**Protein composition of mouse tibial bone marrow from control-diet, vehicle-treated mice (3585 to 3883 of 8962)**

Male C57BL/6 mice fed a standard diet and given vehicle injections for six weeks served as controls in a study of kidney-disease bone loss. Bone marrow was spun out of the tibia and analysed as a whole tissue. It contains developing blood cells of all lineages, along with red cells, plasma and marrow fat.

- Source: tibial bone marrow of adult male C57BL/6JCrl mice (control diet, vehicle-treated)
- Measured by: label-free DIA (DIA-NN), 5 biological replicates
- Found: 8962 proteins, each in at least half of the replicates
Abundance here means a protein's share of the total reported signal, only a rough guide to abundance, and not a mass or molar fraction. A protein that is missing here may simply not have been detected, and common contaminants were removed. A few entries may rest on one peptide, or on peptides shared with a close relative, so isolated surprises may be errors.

| rank | symbol | accession | amount (ppm) | detected in |
| --- | --- | --- | --- | --- |
| 3585 | Prelp | Q9JK53 | 11 | 5/5 |
| 3586 | Cdk4 | P30285 | 11 | 5/5 |
| 3587 | Prex1 | Q69ZK0 | 11 | 5/5 |
| 3588 | Esco2 | Q8CIB9 | 11 | 5/5 |
| 3589 | Ssu72 | Q9CY97 | 11 | 5/5 |
| 3590 | Irag2 | G5E880 | 11 | 5/5 |
| 3591 | Tom1l1 | Q923U0 | 11 | 5/5 |
| 3592 | Polr1d | P97304 | 11 | 5/5 |
| 3593 | Faf2 | Q3TDN2 | 11 | 5/5 |
| 3594 | Keap1 | Q9Z2X8 | 11 | 5/5 |
| 3595 | Tbc1d9b | Q5SVR0 | 11 | 5/5 |
| 3596 | Abraxas2 | Q3TCJ1 | 11 | 5/5 |
| 3597 | Pik3cb | Q8BTI9 | 11 | 5/5 |
| 3598 | Cracdl | E9Q3M9 | 11 | 5/5 |
| 3599 | Dcaf7 | P61963 | 11 | 5/5 |
| 3600 | Nmi | O35309 | 11 | 5/5 |
| 3601 | Trmt1l | A2RSY6 | 11 | 5/5 |
| 3602 | Commd10 | Q8JZY2 | 11 | 5/5 |
| 3603 | Cbr4 | Q91VT4 | 11 | 5/5 |
| 3604 | Eif2b4 | Q61749 | 11 | 5/5 |
| 3605 | Ubp1 | Q811S7 | 11 | 5/5 |
| 3606 | Rraga | Q80X95 | 11 | 5/5 |
| 3607 | Eefsec | Q9JHW4 | 11 | 5/5 |
| 3608 | Bop1 | P97452 | 11 | 5/5 |
| 3609 | Acad8 | Q9D7B6 | 11 | 5/5 |
| 3610 | Elp5 | Q99L85 | 11 | 5/5 |
| 3611 | Fpr1 | P33766 | 11 | 5/5 |
| 3612 | Rbm15 | Q0VBL3 | 11 | 5/5 |
| 3613 | Ubxn7 | G5E8R8 | 11 | 5/5 |
| 3614 | Trip4 | Q9QXN3 | 11 | 5/5 |
| 3615 | Zfp638 | A0A0N4SV80 | 11 | 5/5 |
| 3616 | Poldip2 | Q91VA6 | 11 | 5/5 |
| 3617 | Azgp1 | Q64726 | 11 | 5/5 |
| 3618 | Fkbp10 | Q61576 | 11 | 5/5 |
| 3619 | Scaf4 | Q7TSH6 | 11 | 5/5 |
| 3620 | Niban2 | Q8R1F1 | 11 | 5/5 |
| 3621 | Gstz1 | Q9WVL0 | 11 | 5/5 |
| 3622 | Sparc | P07214 | 11 | 5/5 |
| 3623 | Pdpk1 | Q9Z2A0 | 11 | 5/5 |
| 3624 | Pus7l | Q8CE46 | 11 | 5/5 |
| 3625 | Suv39h1 | O54864 | 11 | 5/5 |
| 3626 | Phka1 | P18826 | 11 | 5/5 |
| 3627 | Sptlc1 | O35704 | 11 | 5/5 |
| 3628 | Snapin | Q9Z266 | 11 | 5/5 |
| 3629 | Atad2 | G3X963 | 11 | 5/5 |
| 3630 | Plk1 | Q07832 | 11 | 5/5 |
| 3631 | Svil | Q8K4L3 | 11 | 5/5 |
| 3632 | Rhoc | Q62159 | 11 | 5/5 |
| 3633 | Parva | Q9EPC1 | 11 | 5/5 |
| 3634 | Hdac3 | O88895 | 11 | 5/5 |
| 3635 | Ikbkb | A0A0R4J0T4 | 11 | 5/5 |
| 3636 | Noc2l | J3QK52 | 11 | 5/5 |
| 3637 | Bcap29 | Q61334 | 11 | 5/5 |
| 3638 | Psen1 | P49769 | 11 | 5/5 |
| 3639 | Mipep | A6H611 | 11 | 5/5 |
| 3640 | Vipas39 | Q8BGQ1 | 11 | 5/5 |
| 3641 | Gng2 | P63213 | 11 | 5/5 |
| 3642 | Fbxl20 | Q9CZV8 | 11 | 5/5 |
| 3643 | Ggct | Q9D7X8 | 11 | 5/5 |
| 3644 | Tmed3 | Q78IS1 | 11 | 5/5 |
| 3645 | Mms19 | Q9D071 | 11 | 5/5 |
| 3646 | Iglc2 | P01844 | 11 | 5/5 |
| 3647 | Nlrx1 | Q3TL44 | 11 | 5/5 |
| 3648 | Agt | A0A5F8MPW1 | 11 | 5/5 |
| 3649 | Steap4 | Q923B6 | 11 | 5/5 |
| 3650 | Lamb1 | P02469 | 11 | 5/5 |
| 3651 | Sdhd | Q9CXV1 | 11 | 5/5 |
| 3652 | Hells | Q60848 | 11 | 5/5 |
| 3653 | Anapc2 | Q8BZQ7 | 11 | 5/5 |
| 3654 | Stat2 | Q9QXJ2 | 10 | 5/5 |
| 3655 | Icam1 | P13597 | 10 | 5/5 |
| 3656 | Lonp2 | Q9DBN5 | 10 | 5/5 |
| 3657 | Mrps17 | Q9CQE3 | 10 | 5/5 |
| 3658 | Chd2 | E9PZM4 | 10 | 5/5 |
| 3659 | Atp6ap2 | Q9CYN9 | 10 | 5/5 |
| 3660 | Nsdhl | Q9R1J0 | 10 | 5/5 |
| 3661 | Myl2 | P51667 | 10 | 4/5 |
| 3662 | Bltp2 | Q5SYL3 | 10 | 5/5 |
| 3663 | Spi1 | P17433 | 10 | 5/5 |
| 3664 | Myo6 | E9Q175 | 10 | 5/5 |
| 3665 | Med17 | Q8VCD5 | 10 | 5/5 |
| 3666 | Pclaf | Q9CQX4 | 10 | 5/5 |
| 3667 | Natd1 | Q9DBW3 | 10 | 5/5 |
| 3668 | Bard1 | O70445 | 10 | 5/5 |
| 3669 | Tmem214 | Q8BM55 | 10 | 5/5 |
| 3670 | Htatsf1 | Q8BGC0 | 10 | 5/5 |
| 3671 | Vps18 | Q8R307 | 10 | 5/5 |
| 3672 | Chmp5 | Q9D7S9 | 10 | 5/5 |
| 3673 | Casp2 | P29594 | 10 | 5/5 |
| 3674 | Tars3 | Q8BLY2 | 10 | 5/5 |
| 3675 | Kiaa0513 | Q8R0A7 | 10 | 5/5 |
| 3676 | Syne2 | Q6ZWQ0 | 10 | 5/5 |
| 3677 | Dhx30 | Q99PU8 | 10 | 5/5 |
| 3678 | Ints4 | Q8CIM8 | 10 | 5/5 |
| 3679 | Aup1 | P70295 | 10 | 5/5 |
| 3680 | Hspb6 | Q5EBG6 | 10 | 5/5 |
| 3681 | Myom3 | A2ABU4 | 10 | 4/5 |
| 3682 | Wdr36 | Q3TA68 | 10 | 5/5 |
| 3683 | Myd88 | P22366 | 10 | 5/5 |
| 3684 | Rbm5 | Q91YE7 | 10 | 5/5 |
| 3685 | Ap1g2 | O88512 | 10 | 5/5 |
| 3686 | Themis2 | Q91YX0 | 10 | 5/5 |
| 3687 | Slc27a4 | Q91VE0 | 10 | 5/5 |
| 3688 | Slc25a51 | Q5HZI9 | 10 | 5/5 |
| 3689 | Slc39a11 | Q8BWY7 | 10 | 5/5 |
| 3690 | Ppm1a | P49443 | 10 | 5/5 |
| 3691 | Wdcp | Q6NV72 | 10 | 4/5 |
| 3692 | Ttc27 | Q8CD92 | 10 | 5/5 |
| 3693 | Dis3l2 | Q8CI75 | 10 | 5/5 |
| 3694 | Arl11 | Q6P3A9 | 10 | 5/5 |
| 3695 | Dohh | Q99LN9 | 10 | 5/5 |
| 3696 | Usp19 | A0A0A6YWX1 | 10 | 5/5 |
| 3697 | Tagln | P37804 | 10 | 5/5 |
| 3698 | R3hdm1 | E9Q9Q2 | 10 | 5/5 |
| 3699 | Ppp1r21 | Q3TDD9 | 10 | 5/5 |
| 3700 | Def6 | Q8C2K1 | 10 | 5/5 |
| 3701 | Mfsd2b | Q3T9M1 | 10 | 5/5 |
| 3702 | Gsdme | Q9Z2D3 | 10 | 5/5 |
| 3703 | Rsbn1 | Q80T69 | 10 | 5/5 |
| 3704 | Cdk7 | Q03147 | 10 | 5/5 |
| 3705 | Lrrc57 | Q8JZX5 | 10 | 5/5 |
| 3706 | Mocos | Q14CH1 | 10 | 5/5 |
| 3707 | Sh3pxd2a | O89032 | 10 | 5/5 |
| 3708 | Heatr6 | Q6P1G0 | 10 | 5/5 |
| 3709 | Fdx2 | Q9CPW2 | 10 | 5/5 |
| 3710 | Ebna1bp2 | Q9D903 | 10 | 5/5 |
| 3711 | Taf6 | Q62311 | 10 | 5/5 |
| 3712 | Mdn1 | A2ANY6 | 10 | 5/5 |
| 3713 | Chek1 | O35280 | 10 | 5/5 |
| 3714 | Slc38a5 | Q3U1J0 | 10 | 5/5 |
| 3715 | Strn4 | P58404 | 10 | 5/5 |
| 3716 | Ergic3 | Q9CQE7 | 10 | 5/5 |
| 3717 | Pcid2 | Q8BFV2 | 10 | 5/5 |
| 3718 | Hbb-y | Q9CR49 | 10 | 5/5 |
| 3719 | Acox1 | Q9R0H0 | 10 | 5/5 |
| 3720 | Scaf11 | E9PZM7 | 10 | 5/5 |
| 3721 | Sumo3 | Q9Z172 | 10 | 5/5 |
| 3722 | Abi3 | Q8BYZ1 | 10 | 5/5 |
| 3723 | Rbm4b | Q8VE92 | 10 | 5/5 |
| 3724 | Micu1 | Q8VCX5 | 10 | 5/5 |
| 3725 | Kifap3 | P70188 | 10 | 5/5 |
| 3726 | Scly | Q9JLI6 | 10 | 5/5 |
| 3727 | Cog8 | Q9JJA2 | 10 | 5/5 |
| 3728 | Lactb | Q9EP89 | 10 | 5/5 |
| 3729 | Fcgrt | Q61559 | 10 | 5/5 |
| 3730 | Nudt9 | Q8BVU5 | 10 | 5/5 |
| 3731 | Ppwd1 | Q8CEC6 | 10 | 5/5 |
| 3732 | Cog5 | Q8C0L8 | 10 | 5/5 |
| 3733 | Cd101 | A8E0Y8 | 10 | 5/5 |
| 3734 | Pigk | Q9CXY9 | 10 | 5/5 |
| 3735 | Rbks | Q8R1Q9 | 10 | 5/5 |
| 3736 | Ctdp1 | Q7TSG2 | 10 | 5/5 |
| 3737 | Hspa13 | Q8BM72 | 10 | 5/5 |
| 3738 | Nol11 | Q8BJW5 | 10 | 5/5 |
| 3739 | Kdm5a | Q3UXZ9 | 10 | 5/5 |
| 3740 | Acbd3 | A0A0R4J079 | 9.9 | 5/5 |
| 3741 | Clec1b | Q9JL99 | 9.9 | 5/5 |
| 3742 | Ppp4r2 | Q0VGB7 | 9.9 | 5/5 |
| 3743 | Ano10 | Q8BH79 | 9.9 | 5/5 |
| 3744 | Wls | Q6DID7 | 9.9 | 5/5 |
| 3745 | Mtmr9 | Q9Z2D0 | 9.9 | 5/5 |
| 3746 | Mrps23 | Q8VE22 | 9.9 | 5/5 |
| 3747 | Sike1 | Q9CPR7 | 9.9 | 5/5 |
| 3748 | Adnp | Q9Z103 | 9.9 | 5/5 |
| 3749 | Fancd2 | Q80V62 | 9.9 | 5/5 |
| 3750 | Xpo4 | A0A0R4J254 | 9.9 | 5/5 |
| 3751 | Morc3 | F7BJB9 | 9.9 | 5/5 |
| 3752 | Junb | P09450 | 9.9 | 3/5 |
| 3753 | Eif2ak1 | Q9Z2R9 | 9.9 | 5/5 |
| 3754 | Fto | Q8BGW1 | 9.9 | 5/5 |
| 3755 | Ggh | Q9Z0L8 | 9.9 | 5/5 |
| 3756 | Diablo | Q9JIQ3 | 9.9 | 5/5 |
| 3757 | Kdm2a | F6YRW4 | 9.9 | 5/5 |
| 3758 | Ccna2 | P51943 | 9.8 | 5/5 |
| 3759 | Cux1 | P53564 | 9.8 | 5/5 |
| 3760 | Ugdh | O70475 | 9.8 | 5/5 |
| 3761 | Gk | Q64516 | 9.8 | 5/5 |
| 3762 | Igkv5-39 | A0A075B5M7 | 9.8 | 5/5 |
| 3763 | Sntb2 | Q61235 | 9.8 | 5/5 |
| 3764 | Mtch1 | Q791T5 | 9.8 | 5/5 |
| 3765 | Dnaaf10 | Q8BGF3 | 9.8 | 5/5 |
| 3766 | Ascc1 | Q9D8Z1 | 9.8 | 5/5 |
| 3767 | Acap1 | Q8K2H4 | 9.8 | 5/5 |
| 3768 | Fmo2 | Q8K2I3 | 9.8 | 5/5 |
| 3769 | Rdh12 | Q8BYK4 | 9.8 | 5/5 |
| 3770 | Fcgr3 | A0A0B4J1M6 | 9.8 | 5/5 |
| 3771 | Pum3 | Q8BKS9 | 9.8 | 5/5 |
| 3772 | Gata1 | P17679 | 9.8 | 5/5 |
| 3773 | Gpx7 | Q99LJ6 | 9.8 | 5/5 |
| 3774 | Ppp4c | P97470 | 9.8 | 5/5 |
| 3775 | Cdc123 | Q8CII2 | 9.8 | 5/5 |
| 3776 | Arid3a | Q62431 | 9.8 | 5/5 |
| 3777 | Mrpl41 | Q9CQN7 | 9.8 | 5/5 |
| 3778 | Hsdl2 | Q2TPA8 | 9.8 | 5/5 |
| 3779 | Hccs | P53702 | 9.8 | 5/5 |
| 3780 | Ccdc88a | Q5SNZ0 | 9.8 | 5/5 |
| 3781 | Syne3 | Q4FZC9 | 9.8 | 5/5 |
| 3782 | Alg2 | Q9DBE8 | 9.8 | 5/5 |
| 3783 | Ndc1 | Q8VCB1 | 9.8 | 5/5 |
| 3784 | Hikeshi | Q9DD02 | 9.7 | 5/5 |
| 3785 | Cnnm3 | Q32NY4 | 9.7 | 5/5 |
| 3786 | Dap3 | Q9ER88 | 9.7 | 5/5 |
| 3787 | Stxbp1 | O08599 | 9.7 | 5/5 |
| 3788 | Pfkfb3 | A0A0A6YY64 | 9.7 | 5/5 |
| 3789 | Usp8 | Q80U87 | 9.7 | 5/5 |
| 3790 | Mafg | O54790 | 9.7 | 5/5 |
| 3791 | Acss2 | A2AQN4 | 9.7 | 5/5 |
| 3792 | Gpaa1 | Q9WTK3 | 9.7 | 5/5 |
| 3793 | Cnot2 | Q8C5L3 | 9.7 | 5/5 |
| 3794 | Stard7 | Q8R1R3 | 9.7 | 5/5 |
| 3795 | Abhd11 | Q8K4F5 | 9.6 | 5/5 |
| 3796 | Ccl9 | P51670 | 9.6 | 5/5 |
| 3797 | Tes | Q3ULB1 | 9.6 | 5/5 |
| 3798 | Zwilch | Q8R060 | 9.6 | 5/5 |
| 3799 | Apom | Q9Z1R3 | 9.6 | 5/5 |
| 3800 | Pon3 | Q62087 | 9.6 | 5/5 |
| 3801 | Sec24b | Q80ZX0 | 9.6 | 5/5 |
| 3802 | Mgat2 | Q921V5 | 9.6 | 5/5 |
| 3803 | Ncoa5 | Q91W39 | 9.6 | 5/5 |
| 3804 | Wtap | E0CYH0 | 9.6 | 5/5 |
| 3805 | Thoc3 | Q8VE80 | 9.6 | 5/5 |
| 3806 | Tprg1l | Q9DBS2 | 9.6 | 5/5 |
| 3807 | Cog2 | Q921L5 | 9.6 | 5/5 |
| 3808 | Pls1 | Q3V0K9 | 9.6 | 5/5 |
| 3809 | Cert1 | Q9EQG9 | 9.5 | 5/5 |
| 3810 | Cnn3 | Q9DAW9 | 9.5 | 5/5 |
| 3811 | Vti1b | Q91XH6 | 9.5 | 5/5 |
| 3812 | Mob4 | Q6PEB6 | 9.5 | 5/5 |
| 3813 | Rars2 | Q3U186 | 9.5 | 5/5 |
| 3814 | Phkg1 | P07934 | 9.5 | 5/5 |
| 3815 | Nmd3 | Q99L48 | 9.5 | 5/5 |
| 3816 | Nub1 | P54729 | 9.5 | 5/5 |
| 3817 | Rnf2 | Q9CQJ4 | 9.5 | 5/5 |
| 3818 | Rmdn3 | Q3UJU9 | 9.5 | 5/5 |
| 3819 | Nosip | Q9D6T0 | 9.5 | 5/5 |
| 3820 | Nenf | Q9CQ45 | 9.5 | 5/5 |
| 3821 | Gdpd2 | Q9ESM6 | 9.5 | 5/5 |
| 3822 | Mrpl15 | Q9CPR5 | 9.5 | 5/5 |
| 3823 | Cpt1b | Q924X2 | 9.5 | 5/5 |
| 3824 | Gp9 | O88186 | 9.5 | 5/5 |
| 3825 | Snx4 | Q91YJ2 | 9.4 | 5/5 |
| 3826 | Ctc1 | Q5SUQ9 | 9.4 | 5/5 |
| 3827 | Polr1b | P70700 | 9.4 | 5/5 |
| 3828 | Serpind1 | P49182 | 9.4 | 5/5 |
| 3829 | Tubgcp3 | P58854 | 9.4 | 5/5 |
| 3830 | Mtor | Q9JLN9 | 9.4 | 5/5 |
| 3831 | Apod | P51910 | 9.4 | 5/5 |
| 3832 | Pon2 | Q62086 | 9.4 | 5/5 |
| 3833 | Srsf4 | Q8VE97 | 9.4 | 5/5 |
| 3834 | Smyd1 | P97443 | 9.4 | 5/5 |
| 3835 | Gas6 | Q61592 | 9.4 | 5/5 |
| 3836 | Pcyt2 | Q922E4 | 9.4 | 5/5 |
| 3837 | Rab9a | Q9R0M6 | 9.4 | 5/5 |
| 3838 | Ms4a1 | P19437 | 9.4 | 5/5 |
| 3839 | Aak1 | Q3UHJ0 | 9.4 | 5/5 |
| 3840 | Tbl2 | Q9R099 | 9.4 | 5/5 |
| 3841 | Cd2bp2 | Q9CWK3 | 9.4 | 5/5 |
| 3842 | Utp15 | Q8C7V3 | 9.4 | 5/5 |
| 3843 | Incenp | Q9WU62 | 9.4 | 5/5 |
| 3844 | Sltm | Q8CH25 | 9.4 | 5/5 |
| 3845 | Parp12 | Q8BZ20 | 9.4 | 5/5 |
| 3846 | Paip1 | F6Y616 | 9.4 | 5/5 |
| 3847 | Get4 | Q9D1H7 | 9.4 | 5/5 |
| 3848 | Itga11 | P61622 | 9.3 | 5/5 |
| 3849 | Tmt1a | Q8C6B0 | 9.3 | 5/5 |
| 3850 | Dhx29 | Q6PGC1 | 9.3 | 5/5 |
| 3851 | Qtrt1 | Q9JMA2 | 9.3 | 5/5 |
| 3852 | Cops7b | Q8BV13 | 9.3 | 5/5 |
| 3853 | Dhx8 | A2A4P0 | 9.3 | 5/5 |
| 3854 | Ptpra | Q91V35 | 9.3 | 5/5 |
| 3855 | Selp | Q01102 | 9.3 | 5/5 |
| 3856 | Nt5c3b | Q3UFY7 | 9.3 | 5/5 |
| 3857 | Acot8 | P58137 | 9.3 | 5/5 |
| 3858 | Ankrd17 | Q99NH0 | 9.3 | 5/5 |
| 3859 | Slc66a3 | Q8C6U2 | 9.3 | 5/5 |
| 3860 | Cdh5 | P55284 | 9.3 | 5/5 |
| 3861 | Lrch1 | P62046 | 9.3 | 5/5 |
| 3862 | Golph3l | Q8R088 | 9.3 | 5/5 |
| 3863 | Chaf1a | Q9QWF0 | 9.3 | 5/5 |
| 3864 | Upf3b | Q3ULL6 | 9.3 | 5/5 |
| 3865 | Golph3 | Q9CRA5 | 9.3 | 5/5 |
| 3866 | Emg1 | O35130 | 9.3 | 5/5 |
| 3867 | Mospd2 | Q9CWP6 | 9.3 | 5/5 |
| 3868 | Vegfa | Q00731 | 9.3 | 4/5 |
| 3869 | Sp2 | Q9D2H6 | 9.2 | 5/5 |
| 3870 | Auh | Q9JLZ3 | 9.2 | 5/5 |
| 3871 | Ercc6l | Q8BHK9 | 9.2 | 5/5 |
| 3872 | Fcho2 | Q3UQN2 | 9.2 | 5/5 |
| 3873 | Tor1b | Q9ER41 | 9.2 | 5/5 |
| 3874 | Plpp3 | Q99JY8 | 9.2 | 5/5 |
| 3875 | Mrpl11 | Q9CQF0 | 9.2 | 5/5 |
| 3876 | Stard10 | Q9JMD3 | 9.2 | 5/5 |
| 3877 | Ilvbl | Q8BU33 | 9.2 | 5/5 |
| 3878 | Ifnar2 | O35664 | 9.2 | 5/5 |
| 3879 | Trim16 | Q99PP9 | 9.2 | 5/5 |
| 3880 | Parg | O88622 | 9.2 | 5/5 |
| 3881 | Pcm1 | Q9R0L6 | 9.2 | 5/5 |
| 3882 | Rab29 | E9QLQ7 | 9.2 | 5/5 |
| 3883 | Commd6 | Q3V4B5 | 9.2 | 5/5 |